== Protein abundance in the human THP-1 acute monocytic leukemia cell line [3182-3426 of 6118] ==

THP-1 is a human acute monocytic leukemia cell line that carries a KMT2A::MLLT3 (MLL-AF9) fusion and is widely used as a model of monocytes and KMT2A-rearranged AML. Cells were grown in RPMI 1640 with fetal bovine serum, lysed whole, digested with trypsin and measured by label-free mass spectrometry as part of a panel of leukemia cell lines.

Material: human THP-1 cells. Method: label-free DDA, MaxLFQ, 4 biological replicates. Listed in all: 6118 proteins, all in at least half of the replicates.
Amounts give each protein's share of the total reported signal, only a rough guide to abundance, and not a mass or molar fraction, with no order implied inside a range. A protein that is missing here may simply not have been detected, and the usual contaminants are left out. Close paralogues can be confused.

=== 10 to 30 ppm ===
  AAGAB Alpha- and gamma-adaptin-binding protein p34
  AAR2 Protein AAR2 homolog
  ABCB7 Iron-sulfur clusters transporter ABCB7, mitochondrial
  ABHD12 Lysophosphatidylserine lipase ABHD12
  ADD3 Gamma-adducin
  AGTRAP Type-1 angiotensin II receptor-associated protein
  AKR1C1 Aldo-keto reductase family 1 member C1
  ALDH4A1 Delta-1-pyrroline-5-carboxylate dehydrogenase, mitochondrial
  ALG1 Chitobiosyldiphosphodolichol beta-mannosyltransferase
  ALG5 Dolichyl-phosphate beta-glucosyltransferase
  ANAPC2 Anaphase-promoting complex subunit 2
  ANKRD17 Ankyrin repeat domain-containing protein 17
  AP2S1 AP-2 complex subunit sigma
  APOBEC3C DNA dC->dU-editing enzyme APOBEC-3C
  ARHGAP30 Rho GTPase-activating protein 30
  ARHGAP9 Rho GTPase-activating protein 9
  ARMC1 Armadillo repeat-containing protein 1
  ARMT1 Damage-control phosphatase ARMT1
  ARPP19 cAMP-regulated phosphoprotein 19
  ARRB2 Beta-arrestin-2
  ASMTL Probable bifunctional dTTP/UTP pyrophosphatase/methyltransferase protein
  ASNS Asparagine synthetase [glutamine-hydrolyzing]
  ATP6V1D V-type proton ATPase subunit D
  ATP6V1F V-type proton ATPase subunit F
  ATPAF1 ATP synthase mitochondrial F1 complex assembly factor 1
  BABAM1 BRISC and BRCA1-A complex member 1
  BACC1 BPTF-associated chromatin complex component 1
  BCAT1 Branched-chain-amino-acid aminotransferase, cytosolic
  BECN1 Beclin-1
  BRD1 Bromodomain-containing protein 1
  BUB1 Mitotic checkpoint serine/threonine-protein kinase BUB1
  BUD23 18S rRNA (guanine-N(7))-methyltransferase
  CACNA2D1 Voltage-dependent calcium channel subunit alpha-2/delta-1
  CALCOCO2 Calcium-binding and coiled-coil domain-containing protein 2
  CAMK2G Calcium/calmodulin-dependent protein kinase type II subunit gamma
  CAPN7 Calpain-7
  CARD9 Caspase recruitment domain-containing protein 9
  CC2D1A Coiled-coil and C2 domain-containing protein 1A
  CCDC86 Coiled-coil domain-containing protein 86
  CCDC93 Coiled-coil domain-containing protein 93
  CCNB1 G2/mitotic-specific cyclin-B1
  CDC45 Cell division control protein 45 homolog
  CENPC Centromere protein C
  CHCHD4 Mitochondrial intermembrane space import and assembly protein 40
  CHMP5 Charged multivesicular body protein 5
  CHP1 Calcineurin B homologous protein 1
  CLCN7 H(+)/Cl(-) exchange transporter 7
  CLGN Calmegin
  CMSS1 Protein CMSS1
  CMTR1 Cap-specific mRNA (nucleoside-2'-O-)-methyltransferase 1
  CNTRL Centriolin
  COA3 Cytochrome c oxidase assembly factor 3 homolog, mitochondrial
  COG3 Conserved oligomeric Golgi complex subunit 3
  COG7 Conserved oligomeric Golgi complex subunit 7
  COMMD4 COMM domain-containing protein 4
  COQ9 Ubiquinone biosynthesis protein COQ9, mitochondrial
  CRACR2A EF-hand calcium-binding domain-containing protein 4B
  DCUN1D5 DCN1-like protein 5
  DDX10 Probable ATP-dependent RNA helicase DDX10
  DHRS7B Dehydrogenase/reductase SDR family member 7B
  DMAP1 DNA methyltransferase 1-associated protein 1
  DNTTIP1 Deoxynucleotidyltransferase terminal-interacting protein 1
  DPYSL3 Dihydropyrimidinase-related protein 3
  ECI2 Enoyl-CoA delta isomerase 2
  EMC7 Endoplasmic reticulum membrane protein complex subunit 7
  EMC8 ER membrane protein complex subunit 8
  EMILIN2 EMILIN-2
  ENO2 Gamma-enolase
  ERBIN Erbin
  EVI2B Protein EVI2B
  EXOC8 Exocyst complex component 8
  EXOSC3 Exosome complex component RRP40
  EXOSC5 Exosome complex component RRP46
  FAR1 Fatty acyl-CoA reductase 1
  FLAD1 FAD synthase
  FN3KRP Ketosamine-3-kinase
  FOXRED1 FAD-dependent oxidoreductase domain-containing protein 1
  GALNT1 Polypeptide N-acetylgalactosaminyltransferase 1
  GAMT Guanidinoacetate N-methyltransferase
  GFI1 Zinc finger protein Gfi-1
  GFM2 Ribosome-releasing factor 2, mitochondrial
  GFUS GDP-L-fucose synthase
  GGT1 Glutathione hydrolase 1 proenzyme
  GPAA1 GPI-anchor transamidase component GPAA1
  GPKOW G-patch domain and KOW motifs-containing protein
  GPN1 GPN-loop GTPase 1
  GSDMD Gasdermin-D
  HACL1 2-hydroxyacyl-CoA lyase 1
  HDDC2 5'-deoxynucleotidase HDDC2
  HEBP1 Heme-binding protein 1
  HELZ Probable helicase with zinc finger domain
  HMGCL Hydroxymethylglutaryl-CoA lyase, mitochondrial
  HOOK3 Protein Hook homolog 3
  HSF1 Heat shock factor protein 1
  INPP5B Type II inositol 1,4,5-trisphosphate 5-phosphatase
  INSR Insulin receptor
  INTS6 Integrator complex subunit 6
  INTS7 Integrator complex subunit 7
  INTS9 Integrator complex subunit 9
  IRAK3 Interleukin-1 receptor-associated kinase 3
  ITSN2 Intersectin-2
  JMJD1C Probable JmjC domain-containing histone demethylation protein 2C
  JMJD6 Bifunctional arginine demethylase and lysyl-hydroxylase JMJD6
  KAT8 Histone acetyltransferase KAT8
  KBTBD11 Kelch repeat and BTB domain-containing protein 11
  KHDC4 KH homology domain-containing protein 4
  KIF13B Kinesin-like protein KIF13B
  KTI12 Protein KTI12 homolog
  LPP Lipoma-preferred partner
  LYPLAL1 Lysophospholipase-like protein 1
  LZIC Protein LZIC
  MAP2K3 Dual specificity mitogen-activated protein kinase kinase 3
  MCU Calcium uniporter protein, mitochondrial
  MECR Enoyl-[acyl-carrier-protein] reductase, mitochondrial
  MFN2 Mitofusin-2
  MGAT2 Alpha-1,6-mannosyl-glycoprotein 2-beta-N-acetylglucosaminyltransferase
  MMAB Corrinoid adenosyltransferase MMAB
  MPG DNA-3-methyladenine glycosylase
  MPHOSPH8 M-phase phosphoprotein 8
  MPI Mannose-6-phosphate isomerase
  MRPL10 Large ribosomal subunit protein uL10m
  MRPL30 Large ribosomal subunit protein uL30m
  MRPL4 Large ribosomal subunit protein uL4m
  MRPL57 Large ribosomal subunit protein mL63
  MRPL58 Large ribosomal subunit protein mL62
  MRPL9 Large ribosomal subunit protein bL9m
  MRPS26 Small ribosomal subunit protein mS26
  MRPS6 Small ribosomal subunit protein bS6m
  MSRB3 Methionine-R-sulfoxide reductase B3
  MTCL2 Microtubule cross-linking factor 2
  MTF2 Metal-response element-binding transcription factor 2
  NAA25 N-alpha-acetyltransferase 25, NatB auxiliary subunit
  NAGK N-acetyl-D-glucosamine kinase
  NBN Nibrin
  NCBP2 Nuclear cap-binding protein subunit 2
  NCBP3 Nuclear cap-binding protein subunit 3
  NDUFAF1 Complex I intermediate-associated protein 30, mitochondrial
  NDUFB4 NADH dehydrogenase [ubiquinone] 1 beta subcomplex subunit 4
  NDUFS5 NADH dehydrogenase [ubiquinone] iron-sulfur protein 5
  NGLY1 Peptide-N(4)-(N-acetyl-beta-glucosaminyl)asparagine amidase
  NME3 Nucleoside diphosphate kinase 3
  NOL8 Nucleolar protein 8
  NR3C1 Glucocorticoid receptor
  NUB1 NEDD8 ultimate buster 1
  NUDT16L1 Tudor-interacting repair regulator protein
  NUDT19 Acyl-coenzyme A diphosphatase NUDT19
  NUDT9 ADP-ribose pyrophosphatase, mitochondrial
  NUMB Protein numb homolog
  OGA Protein O-GlcNAcase
  OSBPL5 Oxysterol-binding protein-related protein 5
  OSBPL9 Oxysterol-binding protein-related protein 9
  OTUD4 OTU domain-containing protein 4
  OVCA2 Esterase OVCA2
  PAIP2 Polyadenylate-binding protein-interacting protein 2
  PAPSS2 Bifunctional 3'-phosphoadenosine 5'-phosphosulfate synthase 2
  PAXX Protein PAXX
  PDLIM5 PDZ and LIM domain protein 5
  PDPR Pyruvate dehydrogenase phosphatase regulatory subunit, mitochondrial
  PEF1 Peflin
  PHKB Phosphorylase b kinase regulatory subunit beta
  PITHD1 PITH domain-containing protein 1
  PNISR Arginine/serine-rich protein PNISR
  PNO1 RNA-binding protein PNO1
  POLD3 DNA polymerase delta subunit 3
  POLR2G DNA-directed RNA polymerase II subunit RPB7
  POU2F1 POU domain, class 2, transcription factor 1
  PPFIA3 Liprin-alpha-3
  PPIL2 RING-type E3 ubiquitin-protein ligase PPIL2
  PPM1F Protein phosphatase 1F
  PPP2R5C Serine/threonine-protein phosphatase 2A 56 kDa regulatory subunit gamma isoform
  PQBP1 Polyglutamine-binding protein 1
  PRPF39 Pre-mRNA-processing factor 39
  PRPSAP1 Phosphoribosyl pyrophosphate synthase-associated protein 1
  PRXL2A Peroxiredoxin-like 2A
  PSD4 PH and SEC7 domain-containing protein 4
  PTP4A2 Protein tyrosine phosphatase type IVA 2
  PTPN2 Tyrosine-protein phosphatase non-receptor type 2
  PTRH2 Peptidyl-tRNA hydrolase 2, mitochondrial
  QTRT2 Queuine tRNA-ribosyltransferase accessory subunit 2
  RAB34 Ras-related protein Rab-34
  RABEP1 Rab GTPase-binding effector protein 1
  RABL6 Rab-like protein 6
  RAD18 E3 ubiquitin-protein ligase RAD18
  RAF1 RAF proto-oncogene serine/threonine-protein kinase
  RALB Ras-related protein Ral-B
  RBM33 RNA-binding protein 33
  RBMS1 RNA-binding motif, single-stranded-interacting protein 1
  REEP5 Receptor expression-enhancing protein 5
  RHOT1 Mitochondrial Rho GTPase 1
  RILPL2 RILP-like protein 2
  RNASEL 2-5A-dependent ribonuclease
  RNF126 E3 ubiquitin-protein ligase RNF126
  ROMO1 Reactive oxygen species modulator 1
  RPS6KA3 Ribosomal protein S6 kinase alpha-3
  SCLY Selenocysteine lyase
  SDSL Serine dehydratase-like
  SELENOF Selenoprotein F
  SHC1 SHC-transforming protein 1
  SHCBP1 SHC SH2 domain-binding protein 1
  SIGMAR1 Sigma non-opioid intracellular receptor 1
  SLBP Histone RNA hairpin-binding protein
  SLC25A12 Electrogenic aspartate/glutamate antiporter SLC25A12, mitochondrial
  SLC39A7 Zinc transporter SLC39A7
  SLC44A1 Choline transporter-like protein 1
  SLC7A5 Large neutral amino acids transporter small subunit 1
  SMC6 Structural maintenance of chromosomes protein 6
  SNX9 Sorting nexin-9
  SP3 Transcription factor Sp3
  SPATS2L SPATS2-like protein
  STRN3 Striatin-3
  SUGP1 SURP and G-patch domain-containing protein 1
  TAF4 Transcription initiation factor TFIID subunit 4
  TAF6 Transcription initiation factor TFIID subunit 6
  TEX264 Testis-expressed protein 264
  TFB2M Dimethyladenosine transferase 2, mitochondrial
  TIMM10 Mitochondrial import inner membrane translocase subunit Tim10
  TLK2 Serine/threonine-protein kinase tousled-like 2
  TMEM41B Transmembrane protein 41B
  TMEM97 Sigma intracellular receptor 2
  TMPPE Transmembrane protein with metallophosphoesterase domain
  TNPO2 Transportin-2
  TOPBP1 DNA topoisomerase 2-binding protein 1
  TRAF3IP3 TRAF3-interacting JNK-activating modulator
  TRIM21 E3 ubiquitin-protein ligase TRIM21
  TRIM65 E3 ubiquitin-protein ligase TRIM65
  TRIT1 tRNA dimethylallyltransferase
  TRMT5 tRNA (guanine(37)-N(1))-methyltransferase
  TTC27 Tetratricopeptide repeat protein 27
  TTK Dual specificity protein kinase TTK
  UBE2G2 Ubiquitin-conjugating enzyme E2 G2
  UBE2L6 Ubiquitin/ISG15-conjugating enzyme E2 L6
  UPF3B Regulator of nonsense transcripts 3B
  USP11 Ubiquitin carboxyl-terminal hydrolase 11
  USP22 Ubiquitin carboxyl-terminal hydrolase 22
  USP36 Ubiquitin carboxyl-terminal hydrolase 36
  UTP3 Something about silencing protein 10
  VPS28 Vacuolar protein sorting-associated protein 28 homolog
  WARS2 Tryptophan--tRNA ligase, mitochondrial
  WBP2 WW domain-binding protein 2
  WDR48 WD repeat-containing protein 48
  XRCC4 DNA repair protein XRCC4
  ZFP91 E3 ubiquitin-protein ligase ZFP91
  ZGPAT Zinc finger CCCH-type with G patch domain-containing protein
  ZNF512 Zinc finger protein 512
  ZWINT Outer kinetochore KNL1 complex subunit ZWINT